PKH2 – Serine/threonine-protein kinase PKH2 in Saccharomyces cerevisiae

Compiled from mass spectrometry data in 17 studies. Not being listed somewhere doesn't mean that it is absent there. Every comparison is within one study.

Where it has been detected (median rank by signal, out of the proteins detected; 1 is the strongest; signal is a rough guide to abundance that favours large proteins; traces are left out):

cultured cells	rank 2500 of 3900 (9 studies, middle half 1700 to 2800)

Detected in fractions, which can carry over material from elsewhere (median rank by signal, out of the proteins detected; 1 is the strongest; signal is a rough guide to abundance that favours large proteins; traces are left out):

cultured cells, chromatin	rank 1100 of 4000 (1 study)

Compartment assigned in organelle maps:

cytosol	yeast cells

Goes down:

Saccharomyces cerevisiae cells | 2 h recovery vs YPE growth, wild type | 1.7x (n=3)

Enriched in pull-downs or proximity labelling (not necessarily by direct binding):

Xrn1-TAP affinity purifications from Saccharomyces cerevisiae (BY4741 background) vs total cell extracts of Saccharomyces cerevisiae Xrn1-TAP strain (BY4741 background) | Xrn1-TAP eluate vs total cell extract, post-diauxic shift | quantified only in Xrn1-TAP eluate (n=3)
GFP-Trap pull-downs from baker's yeast cells | Pwp2-GFP pull-down vs GFP alone, both with empty vector | 3.2x (n=4)
GFP-Trap pull-downs from baker's yeast cells | Pwp2-GFP pull-down vs GFP alone, both with b2-DHFR clogger induced | 2.7x (n=4)

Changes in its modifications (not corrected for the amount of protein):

S1009 phosphorylation (Q12236): Saccharomyces cerevisiae cells grown in SD medium | 8 days of starvation vs exponential growth, both untreated | 2.7x higher (n=3)
S51 phosphorylation (Q12236): Saccharomyces cerevisiae cells grown in synthetic dextrose complete medium | rapamycin for 1 h vs untreated, in npr1 deletion cells | 1.5x higher (n=3)
S51 phosphorylation (Q12236): Saccharomyces cerevisiae cells grown in SD medium | 8 days of starvation vs exponential growth, both untreated | 3.6x higher (n=3)
S51 phosphorylation (Q12236): Saccharomyces cerevisiae cells grown in SD medium | heat shock vs exponential growth, both untreated | 3.7x lower (n=3)
S51 phosphorylation (Q12236): Saccharomyces cerevisiae BY4741 cells | starvation vs exponential growth | 4.8x higher (n=2)
S595 phosphorylation (Q12236): Saccharomyces cerevisiae wild-type cells grown in synthetic dextrose complete medium | nitrogen starvation vs exponential growth, wild type | 1.8x higher (n=6)
S619 phosphorylation (Q12236): Saccharomyces cerevisiae wild-type cells grown in synthetic dextrose complete medium | nitrogen starvation vs exponential growth, wild type | 1.6x higher (n=6)
S625 phosphorylation (Q12236): Saccharomyces cerevisiae wild-type cells grown in synthetic dextrose complete medium | nitrogen starvation vs exponential growth, wild type | 1.7x lower (n=6)
S664 phosphorylation (Q12236): Saccharomyces cerevisiae cells grown in SD medium | 8 days of starvation vs exponential growth, both untreated | quantified only in day 8 untreated (n=3)
S686 phosphorylation (Q12236): Saccharomyces cerevisiae cells grown in synthetic dextrose complete medium | rim15 deletion vs wild type, both treated with rapamycin for 1 h | 3.5x lower (n=3)
S686 phosphorylation (Q12236): Saccharomyces cerevisiae cells grown in synthetic dextrose complete medium | rapamycin for 1 h vs untreated, in npr1 deletion cells | 1.5x higher (n=3)
S8 phosphorylation (Q12236): Saccharomyces cerevisiae wild-type cells grown in synthetic dextrose complete medium | nitrogen starvation vs exponential growth, wild type | 1.8x higher (n=6)
S8 phosphorylation (Q12236): Saccharomyces cerevisiae BY4741 cells | starvation vs exponential growth | 24x higher (n=2)
S988 and/or S992 phosphorylation (Q12236): Saccharomyces cerevisiae cells grown in SD medium | 8 days of starvation vs exponential growth, both untreated | 9.2x higher (n=3)
S988 and/or S992 phosphorylation (Q12236): Saccharomyces cerevisiae cells grown in SD medium | heat shock vs exponential growth, both untreated | 7.6x higher (n=3)
S990 phosphorylation (Q12236): Saccharomyces cerevisiae wild-type cells grown in synthetic dextrose complete medium | nitrogen starvation vs exponential growth, wild type | 2.2x higher (n=6)
S999 phosphorylation (Q12236): Saccharomyces cerevisiae BY4741 cells | starvation vs exponential growth | 8.4x higher (n=2)
T74 phosphorylation (Q12236): Saccharomyces cerevisiae BY4741 cells | starvation vs exponential growth | 5.2x higher (n=2)
T95 phosphorylation (Q12236): Saccharomyces cerevisiae wild-type cells grown in synthetic dextrose complete medium | nitrogen starvation vs exponential growth, wild type | 8x lower (n=6)